**Protein SEC13 homolog (SEC13), Homo sapiens (entries 1 to 250 of 1001)**

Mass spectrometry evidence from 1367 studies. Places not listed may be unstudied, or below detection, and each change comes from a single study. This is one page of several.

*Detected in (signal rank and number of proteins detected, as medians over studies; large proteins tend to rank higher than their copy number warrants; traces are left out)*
SCaBER cells: rank 330 of 5400 (1 study)
SW1990 cells: rank 400 of 7000 (1 study)
dental pulp stem cells: rank 340 of 4400 (1 study)
bone marrow mesenchymal progenitor cells: rank 310 of 3500 (1 study)
cholangiocytes: rank 480 of 7500 (1 study)
epithelial cells: rank 310 of 2900 (1 study)
brainstem: rank 380 of 4000 (1 study)
LPS141 cells: rank 550 of 8200 (1 study)
lentoid bodies: rank 580 of 8700 (1 study)
Huh7 cells (Homo sapiens with Poliovirus): rank 280 of 1800 (1 study)
LM3 cells: rank 480 of 5300 (1 study)
cytotrophoblast progenitor cells: rank 360 of 2900 (1 study)
HEK293T cells (Homo sapiens with Severe acute respiratory syndrome coronavirus 2): rank 480 of 5200 (1 study)
BLM cells: rank 600 of 7700 (1 study)
Huh7 cells (Homo sapiens with Zika virus): rank 300 of 1800 (1 study)
liver endothelial cells: rank 640 of 8400 (1 study)
mesenchymal stem cells: rank 490 of 4800 (4 studies, 370 to 1000)
SK-N-BE(2)-C cells: rank 490 of 4700 (1 study)
SK-MEL-2 cells: rank 640 of 8000 (1 study)
meibomian gland carcinoma cells: rank 440 of 3800 (1 study)
adipose-derived stem cells: rank 400 of 3100 (1 study)
HepAD38 cells: rank 480 of 4400 (1 study)
mammary epithelial and breast cancer cell lines: rank 480 of 4300 (1 study)
gingival fibroblasts (Homo sapiens with Human alphaherpesvirus 1): rank 530 of 5200 (1 study)
MCF7 and T47D cells: rank 670 of 7400 (1 study)
C3A cells: rank 460 of 3400 (1 study)
blood outgrowth endothelial cells: rank 720 of 8300 (1 study)
SK-MEL-239 cells: rank 540 of 4700 (1 study)
H226 cells: rank 440 of 3100 (1 study)
kidney tubular epithelial cells: rank 760 of 9200 (1 study)
SK-MEL-147 cells: rank 700 of 8000 (1 study)
WPMY-1 cells: rank 440 of 3100 (1 study)
jejunal mucosa: rank 640 of 6400 (1 study)
brain endothelial cells: rank 740 of 8500 (1 study)
RCC4 cells: rank 640 of 6300 (1 study)
osteoblasts: rank 680 of 7100 (1 study)
QBI-293 cells: rank 690 of 7000 (1 study)
lung microvascular endothelial cells: rank 570 of 4600 (1 study)
double-positive cells: rank 640 of 5800 (1 study)
neurons: rank 650 of 5800 (1 study)
lymphoma cell lines: rank 820 of 9100 (1 study)
hTERT RPE-1 cells: rank 730 of 7100 (3 studies, 470 to 1600)
cardiac endothelial cells: rank 800 of 8400 (1 study)
HFF-1 cells (Homo sapiens with Monkeypox virus): rank 480 of 3000 (1 study)
Caki-1 cells: rank 410 of 2200 (3 studies, 400 to 790)
lung endothelial cells: rank 810 of 8500 (1 study)
jejunal enterocytes: rank 690 of 6200 (1 study)
synovial fibroblasts: rank 680 of 6000 (1 study)
IMR-32 cells: rank 500 of 3200 (1 study)
NCI-H2030 cells: rank 720 of 6500 (2 studies, 590 to 840)
OPM-2 cells: rank 800 of 8100 (1 study)
Huh7 cells (Homo sapiens with Dengue virus): rank 380 of 1800 (1 study)
kidney endothelial cells: rank 830 of 8500 (1 study)
liver sinusoidal endothelial cells: rank 750 of 6800 (1 study)
retinal pigment epithelium: rank 760 of 7100 (1 study)
naive pluripotent stem cells: rank 600 of 4300 (1 study)
acute myeloid leukemia cells: rank 610 of 4300 (1 study)
LP-1 cells: rank 840 of 8100 (1 study)
organotypic epidermis: rank 760 of 6700 (1 study)
bile duct: rank 640 of 4600 (1 study)
endothelial colony forming cells: rank 860 of 8300 (1 study)
ECRF24 cells: rank 540 of 3300 (1 study)
EA.hy926 cells: rank 840 of 7900 (2 studies, 450 to 1200)
choroid plexus organoids: rank 750 of 6300 (1 study)
iPSC-derived endothelial cells: rank 790 of 6700 (1 study)
H460 cells: rank 660 of 4800 (2 studies, 530 to 790)
pancreatic stellate cells: rank 500 of 2600 (2 studies, 370 to 620)
neural progenitor cells: rank 740 of 5700 (5 studies, 430 to 1400)
ALL-SIL cells: rank 560 of 3300 (1 study)
BE(2)-C cells: rank 720 of 5400 (2 studies, 600 to 840)
SK-N-SH cells (Homo sapiens with Japanese encephalitis virus): rank 550 of 3200 (1 study)
1321N1 cells: rank 1000 of 11000 (1 study)
CuFi-5 cells: rank 600 of 3700 (1 study)
A-498 cells: rank 730 of 5300 (2 studies, 520 to 940)
N/TERT keratinocytes: rank 680 of 4700 (1 study)
aortic endothelial cells: rank 780 of 6100 (2 studies, 750 to 810)
articular chondrocytes: rank 630 of 4000 (2 studies, 500 to 760)
MD55A3 cells: rank 880 of 7700 (1 study)
umbilical vein endothelial cells: rank 640 of 4100 (6 studies, 320 to 940)
imBMEP-A cells: rank 600 of 3500 (1 study)
trophectoderm stem cells: rank 560 of 3000 (1 study)
DKFZ-BT66 cells: rank 770 of 5700 (1 study)
MEG-01 cells: rank 870 of 7300 (2 studies, 760 to 990)
Huh7 cells: rank 860 of 7000 (12 studies, middle half 630 to 1400)
SK-N-SH cells: rank 590 of 3300 (1 study)
granulosa cells: rank 650 of 4000 (4 studies, 570 to 860)
cancer-associated fibroblasts: rank 850 of 6700 (2 studies, 840 to 850)
MEL202 R625G-DEG cells: rank 920 of 7900 (1 study)
HUVEC: rank 810 of 6000 (7 studies, 400 to 1700)
pluripotent stem cells: rank 790 of 5600 (1 study)
SK-N-SH cells (Homo sapiens with West Nile virus): rank 590 of 3200 (1 study)
LOUCY cells: rank 640 of 3600 (1 study)
HPNE cells: rank 740 of 4900 (1 study)
pancreatic tumor: rank 760 of 5100 (4 studies, 570 to 1300)
HepG2 cells: rank 810 of 5800 (21 studies, middle half 580 to 1400)
KGN cells: rank 680 of 4100 (3 studies, 570 to 740)
iPSC-derived myoblasts: rank 800 of 5700 (1 study)
HFF-1 cells: rank 730 of 4700 (4 studies, 480 to 1000)
cardiac fibroblasts: rank 600 of 3200 (2 studies, 500 to 710)
paraganglioma: rank 630 of 3500 (1 study)
PEER cells: rank 620 of 3400 (1 study)
induced hepatocytes: rank 820 of 5900 (1 study)
NCI-H1975 cells: rank 800 of 5500 (2 studies, 630 to 970)
glioblastoma cells: rank 870 of 6400 (5 studies, 620 to 3400)
HUVEC-CS cells: rank 840 of 5900 (1 study)
hepatic stellate cells: rank 880 of 6400 (1 study)
Ewing sarcoma cells: rank 940 of 7300 (1 study)
CCRF-CEM cells: rank 670 of 3600 (1 study)
ACHN cells: rank 650 of 3400 (1 study)
metastatic pancreatic ductal adenocarcinoma tumor: rank 920 of 7000 (1 study)
KBM-7 cells: rank 960 of 7500 (1 study)
BeWo b30 cells: rank 710 of 4000 (1 study)
143B cells: rank 750 of 4500 (1 study)
skin organoid epidermis: rank 940 of 7100 (1 study)
trophectoderm-like cells: rank 1000 of 8600 (1 study)
LS180 cells: rank 1200 of 11000 (1 study)
memory T cells: rank 840 of 5500 (1 study)
H1975 cells: rank 620 of 3000 (1 study)
K562 cells: rank 870 of 5900 (24 studies, middle half 680 to 1200)
thoracic aorta: rank 940 of 6800 (1 study)
PC-3 and PC-3M cells: rank 580 of 2600 (1 study)
OVCAR-8 cells: rank 890 of 6000 (3 studies, 340 to 1600)
kidney organoids: rank 710 of 3800 (2 studies, 520 to 900)
KARPAS-45 cells: rank 660 of 3400 (1 study)
AMO-1 cells: rank 840 of 5300 (1 study)
SK-MEL-28 cells: rank 970 of 7000 (2 studies, 660 to 1300)
patient-derived glioblastoma cells: rank 740 of 4100 (1 study)
BJ-5ta cells: rank 940 of 6400 (1 study)
internal thoracic artery endothelial cells: rank 640 of 3000 (1 study)
HT-1080 cells: rank 830 of 5000 (5 studies, 480 to 1700)
circulating osteoprogenitor cells: rank 630 of 2900 (1 study)
NCI-H1650 cells: rank 680 of 3300 (1 study)
HMEC-1 cells: rank 680 of 3300 (1 study)
2-cell embryo: rank 920 of 6100 (1 study)
NCH82 cells: rank 600 of 2600 (1 study)
iPSC-derived neuronal cells: rank 1000 of 7600 (1 study)
Caki-2 cells: rank 680 of 3300 (1 study)
skin fibroblasts: rank 760 of 4100 (9 studies, middle half 670 to 1100)
craniopharyngioma: rank 720 of 3600 (1 study)
intrahepatic cholangiocarcinoma cell lines: rank 620 of 2700 (1 study)
dermal lymphatic endothelial cells: rank 820 of 4600 (1 study)
germinal vesicle oocytes: rank 930 of 6000 (1 study)
dermal fibroblasts: rank 890 of 5300 (10 studies, middle half 640 to 1000)
fibroblasts (Homo sapiens with human cytomegalovirus): rank 990 of 6600 (1 study)
iPSC-derived cardioids: rank 820 of 4600 (1 study)
peripheral blood leukemia cells: rank 920 of 5600 (3 studies, 840 to 1100)
PeTa cells: rank 740 of 3700 (1 study)
hTERT-BJ-5ta fibroblasts: rank 590 of 2300 (1 study)
SUP-T1 cells: rank 640 of 2700 (2 studies, 560 to 710)
microglia: rank 1000 of 7200 (1 study)
Panc-1 cells: rank 900 of 5300 (7 studies, 780 to 1600)
neural stem cells: rank 1100 of 8400 (2 studies, 990 to 1300)
OECM-1 cells: rank 1000 of 6700 (1 study)
coronary artery smooth muscle cells: rank 740 of 3600 (2 studies, 680 to 800)
coronary artery endothelial cells: rank 780 of 3900 (4 studies, 190 to 910)
lung tumor: rank 860 of 4700 (5 studies, 510 to 1200)
LX-2 cells: rank 1100 of 7300 (2 studies, 800 to 1300)
thymus: rank 690 of 3100 (1 study)
mature monocyte-derived dendritic cells (Homo sapiens with human herpesvirus 2): rank 770 of 3800 (1 study)
exocrine pancreas: rank 950 of 5800 (2 studies, 740 to 1200)
Hs68 cells: rank 430 of 1200 (1 study)
SaOS-2 cells: rank 1100 of 7000 (1 study)
mesangial cells: rank 1000 of 6800 (1 study)
MCF7 cells: rank 820 of 4200 (37 studies, middle half 690 to 1000)
placenta barrier model: rank 1100 of 7000 (1 study)
SEM cells: rank 1200 of 8100 (1 study)
HBEC3-KT cells: rank 870 of 4600 (1 study)
Flp-In 293 cells: rank 1100 of 7700 (1 study)
NCI-H929 cells: rank 1200 of 8500 (1 study)
SNU-C5 cells (Homo sapiens with Escherichia coli): rank 1200 of 9100 (1 study)
HSB-2 cells: rank 740 of 3300 (1 study)
Merkel cell carcinoma xenograft tumor (Homo sapiens with Mus musculus): rank 1300 of 11000 (1 study)
P12-ICHIKAWA cells: rank 740 of 3300 (1 study)
PANC-1 and stellate cell co-culture: rank 610 of 2200 (1 study)
ovarian carcinoma: rank 860 of 4400 (1 study)
fibroblasts: rank 980 of 5700 (6 studies, 540 to 1800)
neuroblastoma cells: rank 800 of 3800 (1 study)
PL-21 cells: rank 980 of 5700 (1 study)
bone marrow mesenchymal stromal cells: rank 900 of 4800 (2 studies, 700 to 1100)
iPSC-derived astrocytes (Homo sapiens with JC polyomavirus): rank 1100 of 7600 (1 study)
iPSC-derived neural cells: rank 1200 of 8300 (1 study)
KURAMOCHI cells: rank 930 of 5100 (1 study)
SNU-475 cells: rank 420 of 1000 (1 study)
bronchial epithelial cells (Homo sapiens with Severe acute respiratory syndrome-related coronavirus): rank 960 of 5400 (1 study)
frontal lobe: rank 710 of 3000 (1 study)
ovarian clear cell carcinoma cells: rank 1000 of 6100 (1 study)
MDA-MB-415 cells: rank 830 of 4000 (1 study)
prostate tumor orthograft (Homo sapiens with Mus musculus): rank 710 of 3000 (1 study)
cultured cancer cells: rank 1200 of 8300 (1 study)
SH-SY5Y cells: rank 1100 of 7100 (16 studies, middle half 820 to 1400)
WaGa cells (Homo sapiens with Merkel cell polyomavirus): rank 850 of 4200 (1 study)
hematopoietic stem cells: rank 780 of 3500 (1 study)
menstrual blood-derived mesenchymal stem cells: rank 470 of 1300 (1 study)
enteroids: rank 1000 of 6300 (1 study)
aortic smooth muscle cells: rank 960 of 5300 (1 study)
high-grade glioma: rank 890 of 4600 (1 study)
bronchial epithelial cells (Homo sapiens with Severe acute respiratory syndrome coronavirus 2): rank 970 of 5400 (1 study)
DKFZ-BT40 cells: rank 1000 of 5600 (1 study)
amniotic fluid cells: rank 690 of 2700 (1 study)
SGBS preadipocytes: rank 680 of 2600 (1 study)
U-87 MG cells: rank 960 of 5200 (4 studies, 850 to 2300)
SNU-C5 cells: rank 1200 of 8000 (1 study)
hepatic progenitor cells: rank 780 of 3400 (1 study)
2102Ep cells: rank 760 of 3200 (1 study)
tumor pericytes: rank 1000 of 5600 (1 study)
prostate cancer cells: rank 1100 of 7100 (3 studies, 780 to 1500)
OVSAHO cells: rank 950 of 5000 (1 study)
PSN1 cells: rank 1300 of 8900 (1 study)
HD-MB03 cells: rank 890 of 4300 (2 studies, 720 to 1100)
LNCaP cells: rank 950 of 5000 (8 studies, middle half 840 to 1100)
Tig120 fibroblasts: rank 790 of 3500 (1 study)
HSC-6 cells: rank 770 of 3200 (1 study)
T-REx-293 cells: rank 1100 of 7100 (2 studies, 960 to 1300)
WM239A cells: rank 1100 of 7200 (1 study)
HL-60 cells: rank 840 of 3800 (5 studies, 660 to 1100)
intestinal organoid monolayers (Homo sapiens with microbial community): rank 1100 of 6300 (1 study)
monocyte-derived mature dendritic cells (Homo sapiens with Human alphaherpesvirus 2): rank 850 of 3900 (1 study)
SUM159PT cells: rank 1000 of 5600 (6 studies, 420 to 2200)
RC-K8 cells: rank 1200 of 7800 (1 study)
peripheral blood AML blasts: rank 1000 of 5500 (1 study)
SCC13 cells: rank 910 of 4400 (1 study)
MOLM-13 cells: rank 960 of 4800 (4 studies, 560 to 1400)
ovarian tumor: rank 1200 of 7300 (3 studies, 820 to 2000)
chorionic villi: rank 540 of 1500 (1 study)
SK-N-SH cells (Homo sapiens with Severe acute respiratory syndrome coronavirus 2): rank 940 of 4600 (1 study)
MOLT-16 cells: rank 800 of 3400 (1 study)
Mono-Mac-6 cells: rank 1100 of 6000 (1 study)
U2OS cells: rank 960 of 4800 (20 studies, middle half 780 to 1400)
HEK293 Flp-In cells: rank 1300 of 8400 (1 study)
low-density neutrophils: rank 790 of 3200 (1 study)
decidua: rank 610 of 1900 (1 study)
GAMG cells: rank 1200 of 7000 (2 studies, 700 to 1600)
monocyte-derived mature dendritic cells: rank 870 of 3900 (1 study)
NALM-6 cells: rank 1300 of 8100 (1 study)
AC16 cells: rank 1100 of 6500 (2 studies, 1100 to 1200)
A549-ACE2 cells (Homo sapiens with Severe acute respiratory syndrome-related coronavirus): rank 1100 of 5700 (1 study)
HPB-ALL cells: rank 800 of 3200 (1 study)
U251 cells: rank 1000 of 5400 (3 studies, 880 to 1500)
glioblastoma primary cells: rank 790 of 3200 (1 study)
iPSC-derived dopaminergic neurons: rank 1300 of 8800 (1 study)
ARPE-19 cells: rank 1100 of 6600 (2 studies, 980 to 1300)
myoblasts (Homo sapiens with Zika virus): rank 810 of 3300 (1 study)
cultured adipocytes: rank 1100 of 6000 (1 study)
EOL-1 cells: rank 1100 of 5900 (1 study)
HAP1 cells: rank 1200 of 7000 (12 studies, middle half 1000 to 1900)
leukemic stem/progenitor cells: rank 1300 of 7800 (1 study)
U1 cells (Homo sapiens with Human immunodeficiency virus 1): rank 1100 of 6400 (1 study)
SNU-387 cells: rank 1100 of 6300 (2 studies, 810 to 1500)
adipose tissue mast cells: rank 780 of 3000 (1 study)
mature monocyte-derived dendritic cells: rank 880 of 3800 (1 study)